# Mus musculus Ago4 Protein argonaute-4

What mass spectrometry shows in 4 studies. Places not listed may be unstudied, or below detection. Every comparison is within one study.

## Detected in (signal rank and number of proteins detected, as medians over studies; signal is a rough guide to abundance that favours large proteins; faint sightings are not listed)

- pancreatic islets [#3500 of 8500 (2 studies, 1800 to 5200)]
- NIH-3T3 cells [#3700 of 5700 (1 study)]
- spermatogonia [#4400 of 7300 (1 study)]
- round spermatids [#4600 of 7000 (1 study)]

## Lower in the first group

- early pachytene vs zygotene spermatocytes, in sorted male germ cells from mouse testis: 1.7x (n=3)